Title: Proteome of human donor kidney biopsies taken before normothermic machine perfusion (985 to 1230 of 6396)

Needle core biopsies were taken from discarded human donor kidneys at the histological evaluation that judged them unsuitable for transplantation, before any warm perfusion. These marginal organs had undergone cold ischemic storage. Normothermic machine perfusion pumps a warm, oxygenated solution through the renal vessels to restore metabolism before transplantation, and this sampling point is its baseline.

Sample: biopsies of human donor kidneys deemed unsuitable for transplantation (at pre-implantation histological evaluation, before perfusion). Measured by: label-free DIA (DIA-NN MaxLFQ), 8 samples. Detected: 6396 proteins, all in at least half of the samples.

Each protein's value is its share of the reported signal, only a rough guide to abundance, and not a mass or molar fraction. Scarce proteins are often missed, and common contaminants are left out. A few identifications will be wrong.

Matrilysin (MMP7) [P09237]: 0.022%; Proteasome subunit beta type-2 (PSMB2) [P49721]: 0.022%; Galectin-3 (LGALS3) [P17931]: 0.022%; GTPase KRas (KRAS) [P01116]: 0.022%; Amino acid transporter heavy chain SLC3A1 (SLC3A1) [Q07837]: 0.022%; Splicing factor 3B subunit 2 (SF3B2) [Q13435]: 0.022%; Acyl-coenzyme A synthetase ACSM3, mitochondrial (ACSM3) [Q53FZ2]: 0.021%; GTP cyclohydrolase 1 feedback regulatory protein (GCHFR) [P30047]: 0.021%; Sodium-dependent phosphate transport protein 4 (SLC17A3) [O00476]: 0.021%; Actin-related protein 2/3 complex subunit 5-like protein (ARPC5L) [Q9BPX5]: 0.021%; Sialate O-acetylesterase (SIAE) [Q9HAT2]: 0.021%; Heat shock 70 kDa protein 4L (HSPA4L) [O95757]: 0.021%; Translocon-associated protein subunit delta (SSR4) [P51571]: 0.021%; 2-oxoglutarate dehydrogenase-like, mitochondrial (OGDHL) [Q9ULD0]: 0.021%; NAD(P)H-hydrate epimerase (NAXE) [Q8NCW5]: 0.021%; Splicing factor 3B subunit 3 (SF3B3) [Q15393]: 0.021%; SRA stem-loop-interacting RNA-binding protein, mitochondrial (SLIRP) [Q9GZT3]: 0.021%; Actin-related protein 2/3 complex subunit 3 (ARPC3) [O15145]: 0.021%; Calcyclin-binding protein (CACYBP) [Q9HB71]: 0.021%; Catechol O-methyltransferase (COMT) [P21964]: 0.021%; Ras-related protein Rab-32 (RAB32) [Q13637]: 0.021%; Immunoglobulin kappa variable 3D-7 (IGKV3D-7) [A0A0C4DH55]: 0.021%; D-amino-acid oxidase (DAO) [P14920]: 0.021%; Cysteine desulfurase (NFS1) [Q9Y697]: 0.021%; Beta-hexosaminidase subunit alpha (HEXA) [P06865]: 0.021%.
Pyridoxal kinase (PDXK) [O00764]: 0.021%; Hexokinase HKDC1 (HKDC1) [Q2TB90]: 0.021%; Mucin-1 (MUC1) [P15941]: 0.021%; 26S proteasome regulatory subunit 4 (PSMC1) [P62191]: 0.021%; 14-3-3 protein eta (YWHAH) [Q04917]: 0.021%; Tensin-3 (TNS3) [Q68CZ2]: 0.021%; ADP/ATP translocase 1 (SLC25A4) [P12235]: 0.021%; Regulator of nonsense transcripts 1 (UPF1) [Q92900]: 0.021%; Glyoxylate reductase/hydroxypyruvate reductase (GRHPR) [Q9UBQ7]: 0.021%; 26S proteasome non-ATPase regulatory subunit 11 (PSMD11) [O00231]: 0.021%; Atlastin-3 (ATL3) [Q6DD88]: 0.021%; Aspartate--tRNA ligase, cytoplasmic (DARS1) [P14868]: 0.02%; NADH dehydrogenase [ubiquinone] 1 beta subcomplex subunit 3 (NDUFB3) [O43676]: 0.02%; Serine/threonine-protein phosphatase PP1-alpha catalytic subunit (PPP1CA) [P62136]: 0.02%; Heterogeneous nuclear ribonucleoprotein Q (SYNCRIP) [O60506]: 0.02%; A-kinase anchor protein 12 (AKAP12) [Q02952]: 0.02%; AH receptor-interacting protein (AIP) [O00170]: 0.02%; Methionine--tRNA ligase, cytoplasmic (MARS1) [P56192]: 0.02%; HCLS1-binding protein 3 (HS1BP3) [Q53T59]: 0.02%; AP-3 complex subunit mu-1 (AP3M1) [Q9Y2T2]: 0.02%; Far upstream element-binding protein 2 (KHSRP) [Q92945]: 0.02%; Prostaglandin reductase 2 (PTGR2) [Q8N8N7]: 0.02%; Alpha-soluble NSF attachment protein (NAPA) [P54920]: 0.02%; Flotillin-2 (FLOT2) [Q14254]: 0.02%; Myoferlin (MYOF) [Q9NZM1]: 0.02%.
Phosphoserine aminotransferase (PSAT1) [Q9Y617]: 0.02%; Thioredoxin reductase 2, mitochondrial (TXNRD2) [Q9NNW7]: 0.02%; Eukaryotic translation initiation factor 3 subunit K (EIF3K) [Q9UBQ5]: 0.02%; Fascin (FSCN1) [Q16658]: 0.02%; 6-phosphofructo-2-kinase/fructose-2,6-bisphosphatase 2 (PFKFB2) [O60825]: 0.02%; m-AAA protease-interacting protein 1, mitochondrial (MAIP1) [Q8WWC4]: 0.02%; Dehydrogenase/reductase SDR family member 7 (DHRS7) [Q9Y394]: 0.02%; Large ribosomal subunit protein uL1 (RPL10A) [P62906]: 0.02%; Eukaryotic initiation factor 4A-III (EIF4A3) [P38919]: 0.02%; Cytochrome P450 4F2 (CYP4F2) [P78329]: 0.02%; Catenin beta-1 (CTNNB1) [P35222]: 0.02%; Gamma-adducin (ADD3) [Q9UEY8]: 0.02%; Calcium load-activated calcium channel (TMCO1) [Q9UM00]: 0.02%; Ketimine reductase mu-crystallin (CRYM) [Q14894]: 0.02%; EPM2A-interacting protein 1 (EPM2AIP1) [Q7L775]: 0.02%; Alpha-1-acid glycoprotein 2 (ORM2) [P19652]: 0.02%; Putative lipid scramblase CLPTM1 (CLPTM1) [O96005]: 0.02%; N-acetyl-D-glucosamine kinase (NAGK) [Q9UJ70]: 0.02%; Serine/arginine-rich splicing factor 6 (SRSF6) [Q13247]: 0.02%; Peroxiredoxin-like 2A (PRXL2A) [Q9BRX8]: 0.02%; Eukaryotic translation initiation factor 3 subunit B (EIF3B) [P55884]: 0.02%; Electrogenic sodium bicarbonate cotransporter 1 (SLC4A4) [Q9Y6R1]: 0.02%; Serine/threonine-protein phosphatase PP1-gamma catalytic subunit (PPP1CC) [P36873]: 0.02%; 26S proteasome regulatory subunit 7 (PSMC2) [P35998]: 0.02%; Sorting nexin-4 (SNX4) [O95219]: 0.02%.
Dynein light chain roadblock-type 1 (DYNLRB1) [Q9NP97]: 0.02%; Small integral membrane protein 24 (SMIM24) [O75264]: 0.019%; ADP-ribosylation factor-like protein 2 (ARL2) [P36404]: 0.019%; COP9 signalosome complex subunit 7a (COPS7A) [Q9UBW8]: 0.019%; Heterochromatin protein 1-binding protein 3 (HP1BP3) [Q5SSJ5]: 0.019%; Kinectin (KTN1) [Q86UP2]: 0.019%; RuvB-like 1 (RUVBL1) [Q9Y265]: 0.019%; Ras-related protein R-Ras (RRAS) [P10301]: 0.019%; 5'-AMP-activated protein kinase catalytic subunit alpha-2 (PRKAA2) [P54646]: 0.019%; Phosphatidylinositol-3-phosphatase SAC1 (SACM1L) [Q9NTJ5]: 0.019%; Hydroxysteroid dehydrogenase-like protein 2 (HSDL2) [Q6YN16]: 0.019%; Small ribosomal subunit protein uS9 (RPS16) [P62249]: 0.019%; THO complex subunit 4 (ALYREF) [Q86V81]: 0.019%; Proliferation-associated protein 2G4 (PA2G4) [Q9UQ80]: 0.019%; Hepatoma-derived growth factor (HDGF) [P51858]: 0.019%; Peptidyl-prolyl cis-trans isomerase FKBP1A (FKBP1A) [P62942]: 0.019%; Small ribosomal subunit protein mS29 (DAP3) [P51398]: 0.019%; Ribosomal protein S6 kinase alpha-3 (RPS6KA3) [P51812]: 0.019%; Huntingtin-interacting protein 1-related protein (HIP1R) [O75146]: 0.019%; PDZ and LIM domain protein 2 (PDLIM2) [Q96JY6]: 0.019%; Microsomal glutathione S-transferase 1 (MGST1) [P10620]: 0.019%; ATP-binding cassette sub-family D member 3 (ABCD3) [P28288]: 0.019%; CD44 antigen (CD44) [P16070]: 0.019%; Succinate--CoA ligase [ADP-forming] subunit beta, mitochondrial (SUCLA2) [Q9P2R7]: 0.019%; Gamma-glutamylcyclotransferase (GGCT) [O75223]: 0.019%.
Coagulation factor IX (F9) [P00740]: 0.019%; Tubulin-specific chaperone A (TBCA) [O75347]: 0.019%; Dynamin-like GTPase OPA1, mitochondrial (OPA1) [O60313]: 0.019%; WD repeat-containing protein 91 (WDR91) [A4D1P6]: 0.019%; Large ribosomal subunit protein bL12m (MRPL12) [P52815]: 0.019%; Nucleophosmin (NPM1) [P06748]: 0.019%; Angiotensinogen (AGT) [P01019]: 0.019%; ATP-dependent (S)-NAD(P)H-hydrate dehydratase (NAXD) [Q8IW45]: 0.018%; Sorting nexin-9 (SNX9) [Q9Y5X1]: 0.018%; DnaJ homolog subfamily A member 2 (DNAJA2) [O60884]: 0.018%; Protein transport protein Sec61 subunit alpha isoform 1 (SEC61A1) [P61619]: 0.018%; Protein transport protein Sec23A (SEC23A) [Q15436]: 0.018%; 26S proteasome non-ATPase regulatory subunit 4 (PSMD4) [P55036]: 0.018%; Transmembrane protein 192 (TMEM192) [Q8IY95]: 0.018%; Sodium/mannose cotransporter SLC5A10 (SLC5A10) [A0PJK1]: 0.018%; Disks large homolog 1 (DLG1) [Q12959]: 0.018%; Zinc finger protein ubi-d4 (DPF2) [Q92785]: 0.018%; Transcriptional activator protein Pur-alpha (PURA) [Q00577]: 0.018%; Integrin alpha-V (ITGAV) [P06756]: 0.018%; Intersectin-1 (ITSN1) [Q15811]: 0.018%; Beta-hexosaminidase subunit beta (HEXB) [P07686]: 0.018%; Actin-related protein 2/3 complex subunit 1B (ARPC1B) [O15143]: 0.018%; Large ribosomal subunit protein uL2 (RPL8) [P62917]: 0.018%; Sorcin (SRI) [P30626]: 0.018%; Branched-chain-amino-acid aminotransferase, mitochondrial (BCAT2) [O15382]: 0.018%.
Striatin-interacting protein 2 (STRIP2) [Q9ULQ0]: 0.018%; NADH dehydrogenase [ubiquinone] 1 beta subcomplex subunit 9 (NDUFB9) [Q9Y6M9]: 0.018%; Peroxiredoxin-4 (PRDX4) [Q13162]: 0.018%; GMP reductase 2 (GMPR2) [Q9P2T1]: 0.018%; Heterogeneous nuclear ribonucleoprotein H (HNRNPH1) [P31943]: 0.018%; [Pyruvate dehydrogenase (acetyl-transferring)] kinase isozyme 3, mitochondrial (PDK3) [Q15120]: 0.018%; Heat shock-related 70 kDa protein 2 (HSPA2) [P54652]: 0.018%; Ubiquitin carboxyl-terminal hydrolase 14 (USP14) [P54578]: 0.018%; Obg-like ATPase 1 (OLA1) [Q9NTK5]: 0.018%; Protein S100-A13 (S100A13) [Q99584]: 0.018%; Small ribosomal subunit protein eS19 (RPS19) [P39019]: 0.018%; Calcium/calmodulin-dependent protein kinase type II subunit delta (CAMK2D) [Q13557]: 0.018%; Acetyl-coenzyme A synthetase, cytoplasmic (ACSS2) [Q9NR19]: 0.018%; Rho GTPase-activating protein 1 (ARHGAP1) [Q07960]: 0.018%; Thioredoxin reductase 1, cytoplasmic (TXNRD1) [Q16881]: 0.018%; Bifunctional purine biosynthesis protein ATIC (ATIC) [P31939]: 0.018%; Adenylyl cyclase-associated protein 1 (CAP1) [Q01518]: 0.018%; 116 kDa U5 small nuclear ribonucleoprotein component (EFTUD2) [Q15029]: 0.018%; Heterogeneous nuclear ribonucleoprotein A/B (HNRNPAB) [Q99729]: 0.018%; Kinesin-like protein KIF13B (KIF13B) [Q9NQT8]: 0.018%; Transmembrane 9 superfamily member 2 (TM9SF2) [Q99805]: 0.018%; Large ribosomal subunit protein P2 (RPLP2) [P05387]: 0.018%; Sulfotransferase 1A1 (SULT1A1) [P50225]: 0.018%; Nucleoside diphosphate kinase 3 (NME3) [Q13232]: 0.018%; 5'(3')-deoxyribonucleotidase, cytosolic type (NT5C) [Q8TCD5]: 0.018%.
Papilin (PAPLN) [O95428]: 0.018%; Alanine aminotransferase 1 (GPT) [P24298]: 0.018%; RNA-binding protein RO60 (RO60) [P10155]: 0.018%; RNA-binding protein Raly (RALY) [Q9UKM9]: 0.018%; Phosphopantothenate--cysteine ligase (PPCS) [Q9HAB8]: 0.018%; LIM domain and actin-binding protein 1 (LIMA1) [Q9UHB6]: 0.017%; Solute carrier family 12 member 3 (SLC12A3) [P55017]: 0.017%; Sodium/potassium-transporting ATPase subunit gamma (FXYD2) [P54710]: 0.017%; Choline-phosphate cytidylyltransferase A (PCYT1A) [P49585]: 0.017%; Transferrin receptor protein 1 (TFRC) [P02786]: 0.017%; Epithelial cell adhesion molecule (EPCAM) [P16422]: 0.017%; Ubiquitin thioesterase OTUB1 (OTUB1) [Q96FW1]: 0.017%; Na(+)/H(+) exchange regulatory cofactor NHE-RF2 (NHERF2) [Q15599]: 0.017%; F-actin-capping protein subunit alpha-1 (CAPZA1) [P52907]: 0.017%; 1-phosphatidylinositol 4,5-bisphosphate phosphodiesterase gamma-2 (PLCG2) [P16885]: 0.017%; DCN1-like protein 1 (DCUN1D1) [Q96GG9]: 0.017%, found in 7 of 8; COP9 signalosome complex subunit 2 (COPS2) [P61201]: 0.017%; CDGSH iron-sulfur domain-containing protein 2 (CISD2) [Q8N5K1]: 0.017%; Peptidyl-prolyl cis-trans isomerase-like 1 (PPIL1) [Q9Y3C6]: 0.017%; Eukaryotic translation initiation factor 3 subunit M (EIF3M) [Q7L2H7]: 0.017%; Protein PBDC1 (PBDC1) [Q9BVG4]: 0.017%; Exportin-1 (XPO1) [O14980]: 0.017%; Mitochondrial fission factor (MFF) [Q9GZY8]: 0.017%; Protein NipSnap homolog 3A (NIPSNAP3A) [Q9UFN0]: 0.017%; Src substrate cortactin (CTTN) [Q14247]: 0.017%.
UDP-glucuronosyltransferase 2A3 (UGT2A3) [Q6UWM9]: 0.017%; Mannose-6-phosphate isomerase (MPI) [P34949]: 0.017%; F-actin-capping protein subunit alpha-2 (CAPZA2) [P47755]: 0.017%; Sorbin and SH3 domain-containing protein 2 (SORBS2) [O94875]: 0.017%; Mitochondrial disaggregase (CLPB) [Q9H078]: 0.017%; Mitochondrial import receptor subunit TOM70 (TOMM70) [O94826]: 0.017%; Large ribosomal subunit protein mL62 (MRPL58) [Q14197]: 0.017%; Sorting nexin-3 (SNX3) [O60493]: 0.017%; Bleomycin hydrolase (BLMH) [Q13867]: 0.017%; Protein deacetylase HDAC6 (HDAC6) [Q9UBN7]: 0.017%; Protein phosphatase 1 regulatory subunit 7 (PPP1R7) [Q15435]: 0.017%; Metaxin-1 (MTX1) [Q13505]: 0.017%; Aspartyl/asparaginyl beta-hydroxylase (ASPH) [Q12797]: 0.017%; Eukaryotic initiation factor 4A-I (EIF4A1) [P60842]: 0.017%; Protein kinase C alpha type (PRKCA) [P17252]: 0.017%; Transmembrane glycoprotein NMB (GPNMB) [Q14956]: 0.017%; DNA damage-binding protein 1 (DDB1) [Q16531]: 0.017%; ATP-binding cassette sub-family E member 1 (ABCE1) [P61221]: 0.017%; Protein S100-A9 (S100A9) [P06702]: 0.017%; Clustered mitochondria protein homolog (CLUH) [O75153]: 0.017%; Olfactomedin-like protein 1 (OLFML1) [Q6UWY5]: 0.017%; DnaJ homolog subfamily A member 1 (DNAJA1) [P31689]: 0.017%; Nuclear pore complex protein Nup93 (NUP93) [Q8N1F7]: 0.017%; Myc box-dependent-interacting protein 1 (BIN1) [O00499]: 0.017%; Sorbin and SH3 domain-containing protein 1 (SORBS1) [Q9BX66]: 0.017%.
Intercellular adhesion molecule 1 (ICAM1) [P05362]: 0.017%; UDP-glucose:glycoprotein glucosyltransferase 1 (UGGT1) [Q9NYU2]: 0.017%; Syndetin (VPS50) [Q96JG6]: 0.017%; Annexin A3 (ANXA3) [P12429]: 0.017%; Small ribosomal subunit protein mS26 (MRPS26) [Q9BYN8]: 0.017%; Pre-mRNA-processing-splicing factor 8 (PRPF8) [Q6P2Q9]: 0.017%; Sorting nexin-17 (SNX17) [Q15036]: 0.017%; Triple functional domain protein (TRIO) [O75962]: 0.017%; Malonate--CoA ligase ACSF3, mitochondrial (ACSF3) [Q4G176]: 0.017%; Polymerase delta-interacting protein 2 (POLDIP2) [Q9Y2S7]: 0.017%; Cullin-3 (CUL3) [Q13618]: 0.017%; Programmed cell death protein 6 (PDCD6) [O75340]: 0.016%; D-beta-hydroxybutyrate dehydrogenase, mitochondrial (BDH1) [Q02338]: 0.016%; Elongation factor G, mitochondrial (GFM1) [Q96RP9]: 0.016%; Mitochondrial coenzyme A transporter SLC25A42 (SLC25A42) [Q86VD7]: 0.016%; Aldo-keto reductase family 1 member B1 (AKR1B1) [P15121]: 0.016%; General vesicular transport factor p115 (USO1) [O60763]: 0.016%; Pyridoxine-5'-phosphate oxidase (PNPO) [Q9NVS9]: 0.016%; Vacuolar protein sorting-associated protein 29 (VPS29) [Q9UBQ0]: 0.016%; Mitochondrial inner membrane m-AAA protease component paraplegin (SPG7) [Q9UQ90]: 0.016%; Syntaxin-4 (STX4) [Q12846]: 0.016%; ADP-sugar pyrophosphatase (NUDT5) [Q9UKK9]: 0.016%; Macrophage mannose receptor 1 (MRC1) [P22897]: 0.016%; Small ribosomal subunit protein mS22 (MRPS22) [P82650]: 0.016%; Ubiquitin-conjugating enzyme E2 K (UBE2K) [P61086]: 0.016%.
3-beta-hydroxysteroid-Delta(8),Delta(7)-isomerase (EBP) [Q15125]: 0.016%; Splicing factor 3B subunit 1 (SF3B1) [O75533]: 0.016%; Dynactin subunit 3 (DCTN3) [O75935]: 0.016%; Proteasome subunit beta type-8 (PSMB8) [P28062]: 0.016%; Vascular cell adhesion protein 1 (VCAM1) [P19320]: 0.016%; Mitochondrial import inner membrane translocase subunit TIM44 (TIMM44) [O43615]: 0.016%; D-glutamate cyclase, mitochondrial (DGLUCY) [Q7Z3D6]: 0.016%; Translationally-controlled tumor protein (TPT1) [P13693]: 0.016%; ATP synthase F(0) complex subunit j, mitochondrial (ATP5MJ) [P56378]: 0.016%; DCC-interacting protein 13-alpha (APPL1) [Q9UKG1]: 0.016%; Small ribosomal subunit protein uS15m (MRPS15) [P82914]: 0.016%; Phospholipid phosphatase 3 (PLPP3) [O14495]: 0.016%; D-2-hydroxyglutarate dehydrogenase, mitochondrial (D2HGDH) [Q8N465]: 0.016%; Protein furry homolog-like (FRYL) [O94915]: 0.016%; Tumor protein D54 (TPD52L2) [O43399]: 0.016%; Collagen alpha-1(XV) chain (COL15A1) [P39059]: 0.016%; Dolichyl-diphosphooligosaccharide--protein glycosyltransferase subunit STT3B (STT3B) [Q8TCJ2]: 0.016%; [Pyruvate dehydrogenase (acetyl-transferring)] kinase isozyme 2, mitochondrial (PDK2) [Q15119]: 0.016%; Serpin B9 (SERPINB9) [P50453]: 0.016%; sn-1-specific diacylglycerol lipase ABHD11 (ABHD11) [Q8NFV4]: 0.016%; Rho GDP-dissociation inhibitor 2 (ARHGDIB) [P52566]: 0.016%.